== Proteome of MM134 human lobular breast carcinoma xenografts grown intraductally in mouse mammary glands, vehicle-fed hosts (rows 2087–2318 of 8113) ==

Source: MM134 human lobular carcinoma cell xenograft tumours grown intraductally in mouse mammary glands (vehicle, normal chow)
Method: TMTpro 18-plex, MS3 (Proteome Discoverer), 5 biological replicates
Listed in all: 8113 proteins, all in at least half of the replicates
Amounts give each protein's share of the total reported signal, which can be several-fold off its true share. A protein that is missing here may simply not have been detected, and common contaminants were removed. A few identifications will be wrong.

2087. Acaa1a, 3-ketoacyl-CoA thiolase A, peroxisomal [Q921H8] from Mus musculus; 130 ppm
2088. ALG8, Dolichyl pyrophosphate Glc1Man9GlcNAc2 alpha-1,3-glucosyltransferase [Q9BVK2] from Homo sapiens; 130 ppm
2089. TXLNG, Gamma-taxilin [Q9NUQ3] from Homo sapiens; 130 ppm
2090. AP1B1, AP-1 complex subunit beta-1 [Q10567] from Homo sapiens; 130 ppm
2091. ANKRD28, Serine/threonine-protein phosphatase 6 regulatory ankyrin repeat subunit A [O15084] from Homo sapiens; 130 ppm
2092. Acy1, Aminoacylase-1 [Q99JW2] from Mus musculus; 130 ppm
2093. Armc1, Armadillo repeat-containing protein 1 [Q9D7A8] from Mus musculus; 130 ppm
2094. Ace, Angiotensin-converting enzyme [P09470] from Mus musculus; 130 ppm
2095. Inip, SOSS complex subunit C [Q3TXT3] from Mus musculus; 130 ppm
2096. ESYT2, Extended synaptotagmin-2 [A0FGR8] from Homo sapiens; 130 ppm
2097. TP53I11, Tumor protein p53-inducible protein 11 [O14683] from Homo sapiens; 130 ppm
2098. Niban1, Protein Niban 1 [Q3UW53] from Mus musculus; 130 ppm
2099. MRPL28, Large ribosomal subunit protein bL28m [Q13084] from Homo sapiens; 130 ppm
2100. STOML2, Stomatin-like protein 2, mitochondrial [Q9UJZ1] from Homo sapiens; 130 ppm
2101. Etfdh, Electron transfer flavoprotein-ubiquinone oxidoreductase, mitochondrial [Q921G7] from Mus musculus; 130 ppm
2102. FKBP3, Peptidyl-prolyl cis-trans isomerase FKBP3 [Q00688] from Homo sapiens; 130 ppm
2103. Map2k1, Dual specificity mitogen-activated protein kinase kinase 1 [P31938] from Mus musculus; 130 ppm
2104. TCP1, T-complex protein 1 subunit alpha [P17987] from Homo sapiens; 130 ppm
2105. CD59, CD59 glycoprotein [P13987] from Homo sapiens; 130 ppm
2106. RPL15, Large ribosomal subunit protein eL15 [P61313] from Homo sapiens; 130 ppm
2107. PHF3, PHD finger protein 3 [Q92576] from Homo sapiens; 130 ppm
2108. MTR, Methionine synthase [Q99707] from Homo sapiens; 130 ppm
2109. Mdh1, Malate dehydrogenase, cytoplasmic [P14152] from Mus musculus; 130 ppm
2110. PHACTR4, Phosphatase and actin regulator 4 [Q8IZ21] from Homo sapiens; 130 ppm
2111. GADD45GIP1, Large ribosomal subunit protein mL64 [Q8TAE8] from Homo sapiens; 130 ppm
2112. RSRC2, Arginine/serine-rich coiled-coil protein 2 [Q7L4I2] from Homo sapiens; 130 ppm
2113. DNAJA1, DnaJ homolog subfamily A member 1 [P31689] from Homo sapiens; 130 ppm
2114. HARS2, Histidine--tRNA ligase, mitochondrial [P49590] from Homo sapiens; 130 ppm
2115. NADK2, NAD kinase 2, mitochondrial [Q4G0N4] from Homo sapiens; 130 ppm
2116. SIN3A, Paired amphipathic helix protein Sin3a [Q96ST3] from Homo sapiens; 130 ppm
2117. TNS3, Tensin-3 [Q68CZ2] from Homo sapiens; 130 ppm
2118. Q91V76, Ester hydrolase C11orf54 homolog from Mus musculus; 130 ppm
2119. FUCA1, Tissue alpha-L-fucosidase [P04066] from Homo sapiens; 130 ppm
2120. SCAF11, Protein SCAF11 [Q99590] from Homo sapiens; 130 ppm
2121. LSM14A, Protein LSM14 homolog A [Q8ND56] from Homo sapiens; 130 ppm
2122. Dmap1, DNA methyltransferase 1-associated protein 1 [Q9JI44] from Mus musculus; 130 ppm
2123. STARD10, START domain-containing protein 10 [Q9Y365] from Homo sapiens; 130 ppm
2124. Thop1, Thimet oligopeptidase [Q8C1A5] from Mus musculus; 130 ppm
2125. RTCA, RNA 3'-terminal phosphate cyclase [O00442] from Homo sapiens; 130 ppm
2126. CADM1, Cell adhesion molecule 1 [Q9BY67] from Homo sapiens; 130 ppm
2127. PRPF4, U4/U6 small nuclear ribonucleoprotein Prp4 [O43172] from Homo sapiens; 130 ppm
2128. Ces1, Liver carboxylesterase 1 [Q8VCC2] from Mus musculus; 130 ppm
2129. NRBP1, Nuclear receptor-binding protein [Q9UHY1] from Homo sapiens; 130 ppm
2130. Cops7a, COP9 signalosome complex subunit 7a [Q9CZ04] from Mus musculus; 130 ppm
2131. UBQLN1, Ubiquilin-1 [Q9UMX0] from Homo sapiens; 130 ppm
2132. NUBPL, Iron-sulfur cluster transfer protein NUBPL [Q8TB37] from Homo sapiens; 130 ppm
2133. GNB2, Guanine nucleotide-binding protein G(I)/G(S)/G(T) subunit beta-2 [P62879] from Homo sapiens; 130 ppm
2134. DHX16, Pre-mRNA-splicing factor ATP-dependent RNA helicase DHX16 [O60231] from Homo sapiens; 130 ppm
2135. NSRP1, Nuclear speckle splicing regulatory protein 1 [Q9H0G5] from Homo sapiens; 130 ppm
2136. SPEN, Msx2-interacting protein [Q96T58] from Homo sapiens; 130 ppm
2137. IAH1, Isoamyl acetate-hydrolyzing esterase 1 homolog [Q2TAA2] from Homo sapiens; 130 ppm
2138. GLRX5, Glutaredoxin-related protein 5, mitochondrial [Q86SX6] from Homo sapiens; 130 ppm
2139. UBE4B, Ubiquitin conjugation factor E4 B [O95155] from Homo sapiens; 130 ppm
2140. Gdap1, Ganglioside-induced differentiation-associated protein 1 [O88741] from Mus musculus; 130 ppm
2141. MYEF2, Myelin expression factor 2 [Q9P2K5] from Homo sapiens; 130 ppm
2142. H2AX, Histone H2AX [P16104] from Homo sapiens; 130 ppm
2143. THNSL1, Threonine synthase-like 1 [Q8IYQ7] from Homo sapiens; 130 ppm
2144. PPL, Periplakin [O60437] from Homo sapiens; 130 ppm
2145. TPP1, Tripeptidyl-peptidase 1 [O14773] from Homo sapiens; 130 ppm
2146. COX5A, Cytochrome c oxidase subunit 5A, mitochondrial [P20674] from Homo sapiens; 130 ppm
2147. NUP155, Nuclear pore complex protein Nup155 [O75694] from Homo sapiens; 130 ppm
2148. Dlst, Dihydrolipoyllysine-residue succinyltransferase component of 2-oxoglutarate dehydrogenase complex, mitochondrial [Q9D2G2] from Mus musculus; 130 ppm
2149. MAN2B1, Lysosomal alpha-mannosidase [O00754] from Homo sapiens; 130 ppm
2150. BROX, BRO1 domain-containing protein BROX [Q5VW32] from Homo sapiens; 130 ppm
2151. CAPN1, Calpain-1 catalytic subunit [P07384] from Homo sapiens; 130 ppm
2152. Nme1, Nucleoside diphosphate kinase A [P15532] from Mus musculus; 130 ppm
2153. Anp32a, Acidic leucine-rich nuclear phosphoprotein 32 family member A [O35381] from Mus musculus; 130 ppm
2154. Psma7, Proteasome subunit alpha type-7 [Q9Z2U0] from Mus musculus; 130 ppm
2155. SYN1, Synapsin-1 [P17600] from Homo sapiens; 130 ppm
2156. SLC44A2, Choline transporter-like protein 2 [Q8IWA5] from Homo sapiens; 130 ppm
2157. Dcps, m7GpppX diphosphatase [Q9DAR7] from Mus musculus; 130 ppm
2158. Scp2, Sterol carrier protein 2 [P32020] from Mus musculus; 130 ppm
2159. EPS8L2, Epidermal growth factor receptor kinase substrate 8-like protein 2 [Q9H6S3] from Homo sapiens; 130 ppm
2160. SLC35A4, SLC35A4 upstream open reading frame protein [L0R6Q1] from Homo sapiens; 130 ppm
2161. NIBAN1, Protein Niban 1 [Q9BZQ8] from Homo sapiens; 130 ppm
2162. SF3B4, Splicing factor 3B subunit 4 [Q15427] from Homo sapiens; 130 ppm
2163. Ifit3, Interferon-induced protein with tetratricopeptide repeats 3 [Q64345] from Mus musculus; 130 ppm
2164. Srsf6, Serine/arginine-rich splicing factor 6 [Q3TWW8] from Mus musculus; 130 ppm
2165. SIRT5, NAD-dependent protein deacylase sirtuin-5, mitochondrial [Q9NXA8] from Homo sapiens; 130 ppm
2166. Prep, Prolyl endopeptidase [Q9QUR6] from Mus musculus; 130 ppm
2167. DCAF8, DDB1- and CUL4-associated factor 8 [Q5TAQ9] from Homo sapiens; 130 ppm
2168. UPF1, Regulator of nonsense transcripts 1 [Q92900] from Homo sapiens; 130 ppm
2169. NUDCD1, NudC domain-containing protein 1 [Q96RS6] from Homo sapiens; 120 ppm
2170. OXCT1, Succinyl-CoA:3-ketoacid coenzyme A transferase 1, mitochondrial [P55809] from Homo sapiens; 120 ppm
2171. Rgs10, Regulator of G-protein signaling 10 [Q9CQE5] from Mus musculus; 120 ppm
2172. H2-Aa, H-2 class II histocompatibility antigen, A-D alpha chain [P04228] from Mus musculus; 120 ppm
2173. NAA50, N-alpha-acetyltransferase 50 [Q9GZZ1] from Homo sapiens; 120 ppm
2174. LLGL2, LLGL scribble cell polarity complex component 2 [Q6P1M3] from Homo sapiens; 120 ppm
2175. FBP2, Fructose-1,6-bisphosphatase isozyme 2 [O00757] from Homo sapiens; 120 ppm
2176. Nit2, Omega-amidase NIT2 [Q9JHW2] from Mus musculus; 120 ppm
2177. IDH3B, Isocitrate dehydrogenase [NAD] subunit beta, mitochondrial [O43837] from Homo sapiens; 120 ppm
2178. SLC2A1, Solute carrier family 2, facilitated glucose transporter member 1 [P11166] from Homo sapiens; 120 ppm
2179. Wbp2, WW domain-binding protein 2 [P97765] from Mus musculus; 120 ppm
2180. TMPO, Lamina-associated polypeptide 2, isoforms beta/gamma [P42167] from Homo sapiens; 120 ppm
2181. Steap3, Metalloreductase STEAP3 [Q8CI59] from Mus musculus; 120 ppm
2182. Clip1, CAP-Gly domain-containing linker protein 1 [Q922J3] from Mus musculus; 120 ppm
2183. VARS2, Valine--tRNA ligase, mitochondrial [Q5ST30] from Homo sapiens; 120 ppm
2184. CHCHD4, Mitochondrial intermembrane space import and assembly protein 40 [Q8N4Q1] from Homo sapiens; 120 ppm
2185. AKAP8L, A-kinase anchor protein 8-like [Q9ULX6] from Homo sapiens; 120 ppm
2186. DDR1, Epithelial discoidin domain-containing receptor 1 [Q08345] from Homo sapiens; 120 ppm
2187. Ssb, Lupus La protein homolog [P32067] from Mus musculus; 120 ppm
2188. CLMN, Calmin [Q96JQ2] from Homo sapiens; 120 ppm
2189. SDR39U1, Epimerase family protein SDR39U1 [Q9NRG7] from Homo sapiens; 120 ppm
2190. MAPRE1, Microtubule-associated protein RP/EB family member 1 [Q15691] from Homo sapiens; 120 ppm
2191. NCOA5, Nuclear receptor coactivator 5 [Q9HCD5] from Homo sapiens; 120 ppm
2192. PCYT2, Ethanolamine-phosphate cytidylyltransferase [Q99447] from Homo sapiens; 120 ppm
2193. EIF2S1, Eukaryotic translation initiation factor 2 subunit 1 [P05198] from Homo sapiens; 120 ppm
2194. MED29, Mediator of RNA polymerase II transcription subunit 29 [Q9NX70] from Homo sapiens; 120 ppm
2195. ATP5ME, ATP synthase F(0) complex subunit e, mitochondrial [P56385] from Homo sapiens; 120 ppm
2196. RBM10, RNA-binding protein 10 [P98175] from Homo sapiens; 120 ppm
2197. RPL8, Large ribosomal subunit protein uL2 [P62917] from Homo sapiens; 120 ppm
2198. Myh4, Myosin-4 [Q5SX39] from Mus musculus; 120 ppm
2199. Plin3, Perilipin-3 [Q9DBG5] from Mus musculus; 120 ppm
2200. HCFC1, Host cell factor 1 [P51610] from Homo sapiens; 120 ppm
2201. CORO1B, Coronin-1B [Q9BR76] from Homo sapiens; 120 ppm
2202. SSR4, Translocon-associated protein subunit delta [P51571] from Homo sapiens; 120 ppm
2203. Pawr, PRKC apoptosis WT1 regulator protein [Q925B0] from Mus musculus; 120 ppm
2204. PREPL, Prolyl endopeptidase-like [Q4J6C6] from Homo sapiens; 120 ppm
2205. ABHD14B, Putative protein-lysine deacylase ABHD14B [Q96IU4] from Homo sapiens; 120 ppm
2206. ZNF609, Zinc finger protein 609 [O15014] from Homo sapiens; 120 ppm
2207. Inmt, Indolethylamine N-methyltransferase [P40936] from Mus musculus; 120 ppm
2208. Prkcsh, Glucosidase 2 subunit beta [O08795] from Mus musculus; 120 ppm
2209. Ivd, Isovaleryl-CoA dehydrogenase, mitochondrial [Q9JHI5] from Mus musculus; 120 ppm
2210. DDX24, ATP-dependent RNA helicase DDX24 [Q9GZR7] from Homo sapiens; 120 ppm
2211. Mmrn2, Multimerin-2 [A6H6E2] from Mus musculus; 120 ppm
2212. F11R, Junctional adhesion molecule A [Q9Y624] from Homo sapiens; 120 ppm
2213. ARHGEF16, Rho guanine nucleotide exchange factor 16 [Q5VV41] from Homo sapiens; 120 ppm
2214. FAM114A1, Protein NOXP20 [Q8IWE2] from Homo sapiens; 120 ppm
2215. EEF1G, Elongation factor 1-gamma [P26641] from Homo sapiens; 120 ppm
2216. Pfdn2, Prefoldin subunit 2 [O70591] from Mus musculus; 120 ppm
2217. JUP, Junction plakoglobin [P14923] from Homo sapiens; 120 ppm
2218. Aldh4a1, Delta-1-pyrroline-5-carboxylate dehydrogenase, mitochondrial [Q8CHT0] from Mus musculus; 120 ppm
2219. MTCH2, Mitochondrial carrier homolog 2 [Q9Y6C9] from Homo sapiens; 120 ppm
2220. DDX60, Probable ATP-dependent RNA helicase DDX60 [Q8IY21] from Homo sapiens; 120 ppm
2221. Banf1, Barrier-to-autointegration factor [O54962] from Mus musculus; 120 ppm
2222. EIF4G3, Eukaryotic translation initiation factor 4 gamma 3 [O43432] from Homo sapiens; 120 ppm
2223. RUFY1, RUN and FYVE domain-containing protein 1 [Q96T51] from Homo sapiens; 120 ppm
2224. EIF1B, Eukaryotic translation initiation factor 1b [O60739] from Homo sapiens; 120 ppm
2225. SRFBP1, Serum response factor-binding protein 1 [Q8NEF9] from Homo sapiens; 120 ppm
2226. BAIAP2, BAR/IMD domain-containing adapter protein 2 [Q9UQB8] from Homo sapiens; 120 ppm
2227. CASP7, Caspase-7 [P55210] from Homo sapiens; 120 ppm
2228. USP39, Ubiquitin carboxyl-terminal hydrolase 39 [Q53GS9] from Homo sapiens; 120 ppm
2229. CWC27, Spliceosome-associated protein CWC27 homolog [Q6UX04] from Homo sapiens; 120 ppm
2230. MED17, Mediator of RNA polymerase II transcription subunit 17 [Q9NVC6] from Homo sapiens; 120 ppm
2231. SERPINA1, Alpha-1-antitrypsin [P01009] from Homo sapiens; 120 ppm
2232. Qrich1, Transcriptional regulator QRICH1 [Q3UA37] from Mus musculus; 120 ppm
2233. GTPBP1, GTP-binding protein 1 [O00178] from Homo sapiens; 120 ppm
2234. ITPR3, Inositol 1,4,5-trisphosphate-gated calcium channel ITPR3 [Q14573] from Homo sapiens; 120 ppm
2235. MAP7, Ensconsin [Q14244] from Homo sapiens; 120 ppm
2236. Acsf2, Medium-chain acyl-CoA ligase ACSF2, mitochondrial [Q8VCW8] from Mus musculus; 120 ppm
2237. EIF3A, Eukaryotic translation initiation factor 3 subunit A [Q14152] from Homo sapiens; 120 ppm
2238. MSH3, DNA mismatch repair protein Msh3 [P20585] from Homo sapiens; 120 ppm
2239. RUVBL2, RuvB-like 2 [Q9Y230] from Homo sapiens; 120 ppm
2240. RBM28, RNA-binding protein 28 [Q9NW13] from Homo sapiens; 120 ppm
2241. Pgd, 6-phosphogluconate dehydrogenase, decarboxylating [Q9DCD0] from Mus musculus; 120 ppm
2242. RPL36A, Large ribosomal subunit protein eL42 [P83881] from Homo sapiens; 120 ppm
2243. Itga7, Integrin alpha-7 [Q61738] from Mus musculus; 120 ppm
2244. Dctn2, Dynactin subunit 2 [Q99KJ8] from Mus musculus; 120 ppm
2245. CCDC91, Coiled-coil domain-containing protein 91 [Q7Z6B0] from Homo sapiens; 120 ppm
2246. SEC24B, Protein transport protein Sec24B [O95487] from Homo sapiens; 120 ppm
2247. NUP107, Nuclear pore complex protein Nup107 [P57740] from Homo sapiens; 120 ppm
2248. Gne, Bifunctional UDP-N-acetylglucosamine 2-epimerase/N-acetylmannosamine kinase [Q91WG8] from Mus musculus; 120 ppm
2249. SRPK2, SRSF protein kinase 2 [P78362] from Homo sapiens; 120 ppm
2250. LRRC47, Leucine-rich repeat-containing protein 47 [Q8N1G4] from Homo sapiens; 120 ppm
2251. IDE, Insulin-degrading enzyme [P14735] from Homo sapiens; 120 ppm
2252. NDUFC2, NADH dehydrogenase [ubiquinone] 1 subunit C2 [O95298] from Homo sapiens; 120 ppm
2253. Chmp5, Charged multivesicular body protein 5 [Q9D7S9] from Mus musculus; 120 ppm
2254. PKN1, Serine/threonine-protein kinase N1 [Q16512] from Homo sapiens; 120 ppm
2255. MSRB2, Methionine-R-sulfoxide reductase B2, mitochondrial [Q9Y3D2] from Homo sapiens; 120 ppm
2256. RPS28, Small ribosomal subunit protein eS28 [P62857] from Homo sapiens; 120 ppm
2257. ANXA7, Annexin A7 [P20073] from Homo sapiens; 120 ppm
2258. MVK, Mevalonate kinase [Q03426] from Homo sapiens; 120 ppm
2259. DBT, Lipoamide acyltransferase component of branched-chain alpha-keto acid dehydrogenase complex, mitochondrial [P11182] from Homo sapiens; 120 ppm
2260. PUDP, Pseudouridine-5'-phosphatase [Q08623] from Homo sapiens; 120 ppm
2261. TRIP4, Activating signal cointegrator 1 [Q15650] from Homo sapiens; 120 ppm
2262. SNX3, Sorting nexin-3 [O60493] from Homo sapiens; 120 ppm
2263. MTHFR, Methylenetetrahydrofolate reductase (NADPH) [P42898] from Homo sapiens; 120 ppm
2264. UBR2, E3 ubiquitin-protein ligase UBR2 [Q8IWV8] from Homo sapiens; 120 ppm
2265. MAZ, Myc-associated zinc finger protein [P56270] from Homo sapiens; 120 ppm, detected in 3 of 5
2266. TTC19, Tetratricopeptide repeat protein 19, mitochondrial [Q6DKK2] from Homo sapiens; 120 ppm
2267. CGREF1, Cell growth regulator with EF hand domain protein 1 [Q99674] from Homo sapiens; 120 ppm
2268. Itgav, Integrin alpha-V [P43406] from Mus musculus; 120 ppm
2269. Rab24, Ras-related protein Rab-24 [P35290] from Mus musculus; 120 ppm
2270. Igfbp7, Insulin-like growth factor-binding protein 7 [Q61581] from Mus musculus; 120 ppm
2271. Rps6ka3, Ribosomal protein S6 kinase alpha-3 [P18654] from Mus musculus; 120 ppm
2272. TPM4, Tropomyosin alpha-4 chain [P67936] from Homo sapiens; 120 ppm
2273. PPP1R10, Serine/threonine-protein phosphatase 1 regulatory subunit 10 [Q96QC0] from Homo sapiens; 120 ppm
2274. TSFM, Elongation factor Ts, mitochondrial [P43897] from Homo sapiens; 120 ppm
2275. VPS13D, Intermembrane lipid transfer protein VPS13D [Q5THJ4] from Homo sapiens; 120 ppm
2276. CCDC47, PAT complex subunit CCDC47 [Q96A33] from Homo sapiens; 120 ppm
2277. Sord, Sorbitol dehydrogenase [Q64442] from Mus musculus; 120 ppm
2278. COX5B, Cytochrome c oxidase subunit 5B, mitochondrial [P10606] from Homo sapiens; 120 ppm
2279. AP1S1, AP-1 complex subunit sigma-1A [P61966] from Homo sapiens; 120 ppm
2280. ABR, Active breakpoint cluster region-related protein [Q12979] from Homo sapiens; 120 ppm
2281. STBD1, Starch-binding domain-containing protein 1 [O95210] from Homo sapiens; 120 ppm
2282. STAM2, Signal transducing adapter molecule 2 [O75886] from Homo sapiens; 120 ppm
2283. PRP4K, Serine/threonine-protein kinase PRP4 homolog [Q13523] from Homo sapiens; 120 ppm
2284. FKBP7, Peptidyl-prolyl cis-trans isomerase FKBP7 [Q9Y680] from Homo sapiens; 120 ppm
2285. ERLIN1, Erlin-1 [O75477] from Homo sapiens; 120 ppm
2286. DYNC1LI2, Cytoplasmic dynein 1 light intermediate chain 2 [O43237] from Homo sapiens; 120 ppm
2287. MCEE, Methylmalonyl-CoA epimerase, mitochondrial [Q96PE7] from Homo sapiens; 120 ppm
2288. UBE4A, Ubiquitin conjugation factor E4 A [Q14139] from Homo sapiens; 120 ppm
2289. THTPA, Thiamine-triphosphatase [Q9BU02] from Homo sapiens; 120 ppm
2290. GAK, Cyclin-G-associated kinase [O14976] from Homo sapiens; 120 ppm
2291. ABCF2, ATP-binding cassette sub-family F member 2 [Q9UG63] from Homo sapiens; 120 ppm
2292. ASCC1, Activating signal cointegrator 1 complex subunit 1 [Q8N9N2] from Homo sapiens; 120 ppm
2293. CDKN1B, Cyclin-dependent kinase inhibitor 1B [P46527] from Homo sapiens; 120 ppm
2294. FTH1, Ferritin heavy chain [P02794] from Homo sapiens; 120 ppm
2295. LARS2, Leucine--tRNA ligase, mitochondrial [Q15031] from Homo sapiens; 120 ppm
2296. Nudt16, U8 snoRNA-decapping enzyme [Q6P3D0] from Mus musculus; 120 ppm
2297. ACAA1, 3-ketoacyl-CoA thiolase, peroxisomal [P09110] from Homo sapiens; 120 ppm
2298. SGF29, SAGA-associated factor 29 [Q96ES7] from Homo sapiens; 120 ppm
2299. DENND4C, DENN domain-containing protein 4C [Q5VZ89] from Homo sapiens; 120 ppm
2300. NMT1, Glycylpeptide N-tetradecanoyltransferase 1 [P30419] from Homo sapiens; 120 ppm
2301. EML4, Echinoderm microtubule-associated protein-like 4 [Q9HC35] from Homo sapiens; 120 ppm
2302. Cap1, Adenylyl cyclase-associated protein 1 [P40124] from Mus musculus; 120 ppm
2303. PTGR2, Prostaglandin reductase 2 [Q8N8N7] from Homo sapiens; 120 ppm
2304. RPS15, Small ribosomal subunit protein uS19 [P62841] from Homo sapiens; 120 ppm
2305. ILVBL, 2-hydroxyacyl-CoA lyase 2 [A1L0T0] from Homo sapiens; 120 ppm
2306. MRPL48, Large ribosomal subunit protein mL48 [Q96GC5] from Homo sapiens; 120 ppm
2307. Cab39, Calcium-binding protein 39 [Q06138] from Mus musculus; 120 ppm
2308. EXOC3, Exocyst complex component 3 [O60645] from Homo sapiens; 120 ppm
2309. RIPK1, Receptor-interacting serine/threonine-protein kinase 1 [Q13546] from Homo sapiens; 120 ppm
2310. ACAA2, 3-ketoacyl-CoA thiolase, mitochondrial [P42765] from Homo sapiens; 120 ppm
2311. RGS10, Regulator of G-protein signaling 10 [O43665] from Homo sapiens; 120 ppm
2312. Bcap31, B-cell receptor-associated protein 31 [Q61335] from Mus musculus; 120 ppm
2313. Nedd8, Ubiquitin-like protein NEDD8 [P29595] from Mus musculus; 120 ppm
2314. CISD1, CDGSH iron-sulfur domain-containing protein 1 [Q9NZ45] from Homo sapiens; 120 ppm
2315. SCLY, Selenocysteine lyase [Q96I15] from Homo sapiens; 120 ppm
2316. PSMB6, Proteasome subunit beta type-6 [P28072] from Homo sapiens; 120 ppm
2317. SLC25A3, Solute carrier family 25 member 3 [Q00325] from Homo sapiens; 120 ppm
2318. DHX30, ATP-dependent RNA helicase DHX30 [Q7L2E3] from Homo sapiens; 120 ppm